## Mus musculus Rps16, Small ribosomal subunit protein uS9 (entries 1 to 293 of 587)

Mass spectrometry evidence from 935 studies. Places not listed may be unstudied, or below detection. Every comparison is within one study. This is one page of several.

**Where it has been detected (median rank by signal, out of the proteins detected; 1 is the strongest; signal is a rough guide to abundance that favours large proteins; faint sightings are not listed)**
- pluripotent stem cells — #45 of 7000 (1 study)
- tenocytes — #44 of 6200 (1 study)
- IMG microglial cells — #56 of 7700 (2 studies, 5 to 110)
- Pfa1 cells — #41 of 4100 (1 study)
- neuroblastoma tumor — #60 of 8200 (2 studies, 51 to 69)
- preCFU-E bone marrow progenitors — #53 of 4400 (1 study)
- forebrain excitatory neurons — #56 of 4700 (1 study)
- spinal cord macrophages — #81 of 8400 (1 study)
- primary myoblasts — #63 of 5000 (2 studies, 24 to 100)
- calvarial osteoblasts — #62 of 4800 (1 study)
- cardiac outflow tract — #73 of 6200 (1 study)
- hematopoietic progenitor cells — #77 of 6600 (1 study)
- blood progenitor cells — #87 of 8300 (1 study)
- Hepa 1-6 cells — #78 of 6100 (2 studies, 78 to 79)
- pancreatic cancer organoids — #72 of 5100 (1 study)
- C2C12 cells — #84 of 6100 (2 studies, 44 to 120)
- cytotoxic T cells — #88 of 6600 (5 studies, 66 to 200)
- alveolar macrophages — #69 of 4000 (1 study)
- thymus — #97 of 7800 (3 studies, 71 to 140)
- tail tendon — #53 of 2300 (1 study)
- leukemia stem cells — #91 of 6100 (2 studies, 85 to 97)
- large intestine — #100 of 7300 (1 study)
- BV-2 cells — #97 of 6000 (5 studies, 32 to 180)
- spleen — #100 of 6300 (12 studies, middle half 72 to 200)
- cecal submucosal edema — #58 of 2100 (1 study)
- BMA3.1A7 cells — #96 of 5500 (1 study)
- cultured microglia — #110 of 7000 (1 study)
- stomach — #120 of 7700 (3 studies, 88 to 380)
- MEF cells — #97 of 5100 (1 study)
- primary neurons — #97 of 5000 (2 studies, 87 to 110)
- CGR8 cells — #110 of 6000 (1 study)
- colon (Mus musculus with Citrobacter rodentium) — #98 of 4700 (1 study)
- intestinal crypts — #88 of 3800 (2 studies, 25 to 150)
- hippocampal neurons — #120 of 7300 (2 studies, 67 to 180)
- jejunum — #98 of 4500 (4 studies, 80 to 540)
- T cells — #100 of 5100 (4 studies, 82 to 390)
- marginal zone B cells — #100 of 4900 (1 study)
- small cell lung cancer cells — #110 of 5700 (1 study)
- splenic marginal zone B cells — #100 of 4900 (1 study)
- Paneth cells (Mus musculus with Salmonella enterica) — #100 of 4600 (1 study)
- cancer-associated fibroblasts — #120 of 5500 (1 study)
- T-cell blasts — #100 of 4100 (1 study)
- embryonic stem cells — #110 of 4900 (26 studies, middle half 66 to 180)
- GT1-7 cells — #99 of 3700 (1 study)
- bone marrow — #84 of 2600 (5 studies, 33 to 540)
- LM3 cells — #120 of 5800 (1 study)
- muscle stem cells — #130 of 5900 (2 studies, 110 to 150)
- dorsal root ganglion — #150 of 7900 (3 studies, 130 to 500)
- CLU177 cells — #110 of 4100 (1 study)
- Paneth cells — #120 of 4600 (1 study)
- N9 microglia — #140 of 6300 (1 study)
- head — #130 of 5800 (1 study)
- macrophages — #130 of 5500 (2 studies, 69 to 190)
- preMegE bone marrow progenitors — #120 of 4200 (1 study)
- kidney glomerulus — #170 of 8800 (1 study)
- RAW264.7 cells (Mus musculus with Streptococcus suis) — #97 of 2800 (1 study)
- posterior presomitic mesoderm — #160 of 7400 (1 study)
- CT26 cells — #86 of 2100 (1 study)
- natural killer cells — #130 of 4600 (2 studies, 110 to 150)
- somites — #170 of 7500 (1 study)
- hematopoietic stem cells — #130 of 4900 (2 studies, 110 to 160)
- small intestine — #140 of 5200 (3 studies, 52 to 260)
- embryonic fibroblasts — #140 of 4800 (26 studies, middle half 66 to 260)
- anterior presomitic mesoderm — #170 of 7500 (1 study)
- neocortex — #140 of 5100 (1 study)
- C2C12 myoblasts — #84 of 1700 (1 study)
- reticulocytes — #91 of 2000 (1 study)
- NIH-3T3 cells — #130 of 4100 (10 studies, middle half 93 to 250)
- bone marrow pro/pre-B cells — #130 of 4200 (1 study)
- gastruloids — #150 of 5000 (1 study)
- preosteoclasts — #160 of 5600 (1 study)
- blastocyst — #140 of 4200 (5 studies, 68 to 330)
- Pfa1 embryonic fibroblasts — #93 of 1900 (1 study)
- immortalized bone marrow-derived macrophages — #140 of 4400 (5 studies, 120 to 370)
- peritoneal macrophages — #180 of 6800 (1 study)
- CD8+ T cells — #180 of 6500 (15 studies, middle half 120 to 220)
- paw skin — #180 of 6900 (2 studies, 180 to 190)
- immortalized macrophages — #130 of 3400 (2 studies, 79 to 180)
- lineage-negative bone marrow cells — #150 of 4000 (1 study)
- bEnd.3 cells — #170 of 5300 (2 studies, 72 to 270)
- inhibitory forebrain neurons — #140 of 3800 (1 study)
- J774A.1 cells — #130 of 3200 (2 studies, 120 to 150)
- activated B cells — #210 of 7800 (2 studies, 85 to 330)
- intestinal organoids — #160 of 4600 (3 studies, 75 to 430)
- peritoneal exudate cells — #160 of 4700 (1 study)
- MH22a cells — #190 of 6300 (1 study)
- γδT17 cells — #190 of 6100 (1 study)
- pancreatic epithelial cells — #180 of 5400 (1 study)
- Ba/F3 cells — #170 of 4900 (3 studies, 94 to 240)
- pancreatic islets — #180 of 5500 (7 studies, 99 to 490)
- 3T3-L1 adipocytes — #140 of 3000 (1 study)
- mammary tumor cells — #130 of 2800 (2 studies, 42 to 220)
- bone marrow inflammatory monocytes — #210 of 6700 (1 study)
- splenic red pulp macrophages — #200 of 6400 (1 study)
- pancreas — #79 of 960 (5 studies, 38 to 250)
- pancreatic cancer cells — #220 of 7100 (1 study)
- Hoxb8 progenitor cells — #180 of 4800 (1 study)
- Neuro-2a cells — #190 of 5200 (4 studies, 62 to 350)
- MIN6 cells — #200 of 5600 (2 studies, 150 to 240)
- skin fibroblasts — #190 of 5400 (1 study)
- back skin — #170 of 3600 (1 study)
- RAW264.7 cells — #170 of 3800 (6 studies, 140 to 890)
- kidney medullary cells — #190 of 4200 (1 study)
- mIMCD-3 cells — #200 of 5100 (2 studies, 200 to 210)
- B cells — #220 of 6000 (3 studies, 190 to 1900)
- spleen B cells — #220 of 5900 (2 studies, 140 to 310)
- NSC-34 cells — #230 of 6300 (1 study)
- C2C12 myotubes — #180 of 3700 (4 studies, 19 to 200)
- Y1 cells — #180 of 3400 (1 study)
- Hoxb8-derived macrophages — #220 of 5100 (2 studies, 170 to 260)
- spinal cord stem cell cultures — #210 of 4900 (1 study)
- spinal cord neural stem cells — #220 of 5400 (1 study)
- embryo — #230 of 5400 (2 studies, 110 to 350)
- EpH4 cells — #140 of 1800 (1 study)
- glomeruli — #320 of 9700 (1 study)
- submandibular gland — #200 of 3900 (1 study)
- fibroblasts — #260 of 6400 (2 studies, 170 to 360)
- periodontal ligament — #74 of 500 (1 study)
- blood myeloid cells — #260 of 6000 (1 study)
- lymph node T cells — #280 of 7000 (1 study)
- E0771 cells — #260 of 6000 (1 study)
- activated CD4+ T cells — #230 of 4600 (2 studies, 130 to 340)
- cortical neurons — #240 of 4900 (9 studies, middle half 140 to 680)
- morula — #170 of 2400 (4 studies, 120 to 700)
- MPC3 cells — #170 of 2500 (1 study)
- gonadal adipose tissue — #280 of 6400 (1 study)
- ileum (Mus musculus with Schistosoma mansoni) — #120 of 1100 (1 study)
- sublingual gland — #220 of 3900 (1 study)
- embryonic cerebral cortex — #280 of 6200 (2 studies, 190 to 370)
- bone marrow monocytes — #230 of 4100 (1 study)
- AML12 cells — #230 of 4100 (3 studies, 110 to 240)
- Th2 cells — #310 of 7200 (2 studies, 160 to 460)
- lung adenocarcinoma cells — #270 of 5500 (1 study)
- CD4+ T cells — #290 of 6100 (9 studies, middle half 200 to 400)
- testis — #290 of 5900 (7 studies, 65 to 950)
- hepatoma cells — #350 of 8600 (1 study)
- glomerulus — #250 of 4200 (5 studies, 100 to 380)
- lung tumor-derived cells — #160 of 1800 (1 study)
- osteoclasts — #230 of 3400 (1 study)
- distal colon — #300 of 6000 (1 study)
- retinal progenitor cells — #270 of 4700 (1 study)
- lens — #220 of 3100 (2 studies, 200 to 240)
- granulosa cells — #230 of 3200 (1 study)
- spermatocytes — #340 of 7000 (1 study)
- prostate — #220 of 3100 (2 studies, 170 to 280)
- intestinal epithelial cells — #350 of 7300 (1 study)
- fetal liver HSPCs — #250 of 3800 (1 study)
- neural stem cells — #250 of 3600 (4 studies, 58 to 720)
- microglia — #310 of 5600 (10 studies, middle half 200 to 520)
- induced regulatory T cells — #260 of 3800 (1 study)
- blood basophils — #260 of 3700 (1 study)
- lymph node fibroblastic reticular cells — #220 of 2800 (1 study)
- Hoxb8-FL cells — #220 of 2600 (1 study)
- peritoneal mast cells — #300 of 4700 (1 study)
- proximal colon — #340 of 5900 (1 study)
- cortical projection neurons — #170 of 1400 (1 study)
- intestinal crypt (Paneth cell-enriched) — #140 of 1000 (1 study)
- spermatogonia — #340 of 5900 (2 studies, 330 to 360)
- ovary — #380 of 6900 (2 studies, 330 to 430)
- mast cells — #370 of 6600 (1 study)
- calvaria — #310 of 4600 (1 study)
- colon — #270 of 3300 (12 studies, middle half 180 to 300)
- small intestine epithelium — #300 of 4200 (2 studies, 170 to 440)
- intestine — #360 of 6000 (4 studies, 250 to 1100)
- left atrium — #340 of 5300 (2 studies, 250 to 430)
- adipose tissue — #390 of 6500 (1 study)
- skin — #250 of 2600 (4 studies, 81 to 730)
- AML cells — #360 of 5600 (1 study)
- LSK hematopoietic stem and progenitor cells — #190 of 1500 (1 study)
- naive CD4+ T cells — #290 of 3500 (4 studies, 150 to 580)
- bone marrow-derived macrophages — #290 of 3500 (12 studies, middle half 160 to 420)
- cornea — #160 of 1000 (2 studies, 140 to 170)
- right atrium — #370 of 5500 (2 studies, 250 to 490)
- B16 cells — #380 of 5600 (1 study)
- iKras PDAC cells — #360 of 5100 (1 study)
- back skin dermis — #220 of 1900 (1 study)
- round spermatids — #400 of 6100 (2 studies)
- LLC cells — #380 of 5500 (1 study)
- MutuDC cells — #410 of 6400 (1 study)
- bone marrow neutrophils — #320 of 3700 (4 studies, 220 to 570)
- liver-recruited macrophages — #360 of 4600 (1 study)
- ear dermis — #230 of 2000 (1 study)
- Hoxb8-derived neutrophils — #340 of 3900 (1 study)
- glomerular endothelial cells — #340 of 4000 (1 study)
- tendon — #290 of 3000 (2 studies, 240 to 350)
- mesangial cells — #320 of 3500 (1 study)
- cornea (Mus musculus with Homo sapiens) — #160 of 830 (1 study)
- intestinal villus — #180 of 1000 (1 study)
- brainstem — #390 of 5000 (2 studies, 160 to 620)
- B16-F10 cells — #480 of 7400 (1 study)
- gastric epithelial cells — #370 of 4400 (1 study)
- colon crypt stem cells — #230 of 1600 (1 study)
- cecum — #370 of 4200 (1 study)
- type II pneumocytes — #230 of 1600 (1 study)
- muscle-tendon junction — #340 of 3400 (1 study)
- neural progenitor cells — #280 of 2400 (3 studies, 33 to 350)
- forepaw — #350 of 3500 (1 study)
- RIL-175 cells — #260 of 1900 (1 study)
- alveolar type 2 cells — #360 of 3700 (1 study)
- liver — #400 of 4500 (95 studies, middle half 250 to 590)
- bone marrow-derived macrophages (Mus musculus with Mycobacterium avium) — #280 of 2100 (1 study)
- ileum — #240 of 1600 (3 studies, 110 to 490)
- late 1-cell embryo — #440 of 5200 (2 studies, 440 to 450)
- midbrain — #440 of 5100 (1 study)
- skeletal muscle fibers — #240 of 1500 (3 studies, 180 to 390)
- pericytes — #440 of 5000 (1 study)
- thoracic aorta — #420 of 4400 (2 studies, 260 to 580)
- reprogrammed hepatocytes — #390 of 3800 (1 study)
- naive CD8+ T cells — #440 of 4700 (2 studies, 410 to 480)
- activated splenocytes — #460 of 5000 (1 study)
- kidney (Mus musculus with Mouse kidney parvovirus) — #300 of 2100 (1 study)
- gonadal white adipocytes — #570 of 7600 (1 study)
- intestinal smooth muscle — #200 of 960 (1 study)
- metaphase II oocytes — #270 of 1600 (1 study)
- activated T cells — #320 of 2300 (1 study)
- colon secretory progenitor cells — #230 of 1100 (1 study)
- cortical cultures — #440 of 4200 (1 study)
- muscle satellite cells — #350 of 2700 (1 study)
- colon absorptive progenitor cells — #280 of 1600 (1 study)
- monocytic MDSCs — #300 of 1900 (1 study)
- colonic mucus — #270 of 1500 (1 study)
- lung — #510 of 5400 (20 studies, middle half 250 to 580)
- aortic root — #340 of 2400 (1 study)
- kidney tubules — #540 of 6100 (2 studies, 450 to 640)
- pulmonary artery smooth muscle cells — #330 of 2200 (1 study)
- hippocampal slice culture — #290 of 1800 (1 study)
- brain endothelial cells — #390 of 3100 (7 studies, 150 to 450)
- Th17 cells — #480 of 4600 (2 studies, 62 to 900)
- lung tumor — #500 of 5000 (2 studies, 200 to 800)
- astrocytes — #590 of 6800 (2 studies, 97 to 1100)
- brown adipose tissue — #480 of 4300 (11 studies, middle half 350 to 630)
- bone marrow-derived dendritic cells — #390 of 2900 (2 studies, 280 to 500)
- soleus muscle — #430 of 3500 (8 studies, middle half 330 to 810)
- skeletal muscle — #420 of 3200 (16 studies, middle half 360 to 600)
- neural retina — #580 of 6200 (2 studies, 300 to 860)
- germinal vesicle oocytes — #460 of 3800 (2 studies, 250 to 660)
- cerebellum — #500 of 4500 (10 studies, middle half 370 to 750)
- subcutaneous white adipose tissue — #590 of 6100 (3 studies, 300 to 860)
- kidney — #540 of 5100 (27 studies, middle half 410 to 830)
- MII oocytes — #470 of 3800 (4 studies, 450 to 810)
- pelvis — #600 of 6100 (1 study)
- Purkinje cells — #390 of 2600 (1 study)
- hippocampal CA pyramidal cell layer — #470 of 3800 (1 study)
- 8-cell embryo — #340 of 1900 (4 studies, 280 to 580)
- cortical cultures (Mus musculus with Human alphaherpesvirus 1) — #500 of 4100 (1 study)
- cardiac endothelial cells — #360 of 2100 (1 study)
- abscess interface (Mus musculus with Staphylococcus aureus) — #370 of 2200 (1 study)
- right ventricle — #540 of 4800 (4 studies, 390 to 1200)
- colon tuft cells — #230 of 830 (1 study)
- tibialis anterior muscle — #350 of 2000 (3 studies, 210 to 660)
- gastrocnemius muscle — #420 of 2700 (7 studies, 230 to 710)
- colon enterocytes — #320 of 1500 (1 study)
- bone marrow-derived dendritic cells (Mus musculus with Murine coronavirus) — #410 of 2600 (1 study)
- colon epithelium (Mus musculus with Citrobacter rodentium) — #650 of 6300 (1 study)
- nucleus pulposus — #530 of 4300 (1 study)
- splenic CD4+ T cells — #340 of 1700 (1 study)
- flexor digitorum brevis muscle — #340 of 1700 (1 study)
- dentate gyrus granule cell layer — #520 of 3700 (1 study)
- thalamus — #790 of 8800 (1 study)
- hippocampal graft (Homo sapiens with Mus musculus) — #740 of 7600 (1 study)
- NCU10K cells — #510 of 3600 (1 study)
- retina — #520 of 3800 (14 studies, middle half 320 to 700)
- colon epithelial cells — #590 of 4700 (5 studies, 140 to 1000)
- embryo head — #740 of 7400 (1 study)
- muscle — #520 of 3500 (2 studies, 420 to 620)
- intestinal juice — #170 of 360 (1 study)
- primary hepatocytes — #630 of 4900 (2 studies, 100 to 1200)
- cortical astrocytes — #560 of 3900 (2 studies, 400 to 710)
- extensor digitorum longus muscle — #520 of 3400 (2 studies, 330 to 710)
- forearm bone — #720 of 6400 (1 study)
- aorta — #570 of 4000 (4 studies, 340 to 1200)
- late 2-cell embryo — #660 of 5200 (2 studies, 630 to 680)
- podocytes — #680 of 5500 (2 studies, 270 to 1100)
- left ventricle — #640 of 4800 (5 studies, 420 to 1200)
- triceps brachii muscle — #420 of 2000 (1 study)
- heart left ventricle — #500 of 2900 (7 studies, 250 to 880)
- cardiomyocytes — #410 of 1800 (3 studies, 290 to 630)
- bone marrow stromal cells — #270 of 800 (1 study)
- bone marrow myeloid cells — #170 of 300 (1 study)
- sciatic nerve — #720 of 5500 (6 studies, 450 to 1600)
- heart — #590 of 3600 (33 studies, middle half 500 to 780)
- hepatocytes — #620 of 3900 (5 studies, 310 to 1100)
- cortical GFP-negative cells — #630 of 3900 (2 studies, 540 to 730)
- kidney abscess (Mus musculus with Staphylococcus aureus) — #460 of 2100 (1 study)
- pre-B cells — #560 of 3000 (2 studies, 140 to 970)
- oocytes — #460 of 2000 (8 studies, middle half 370 to 540)
- cultured hippocampal neurons — #680 of 4400 (1 study)
- lung neutrophils — #650 of 4000 (2 studies, 510 to 800)
- dorsal root ganglion macrophages — #450 of 1900 (1 study)
- lung endothelial cells — #310 of 900 (1 study)
- saliva — #540 of 2700 (1 study)
- kidney cortex — #440 of 1800 (1 study)
- TtT/GF cells — #470 of 2000 (1 study)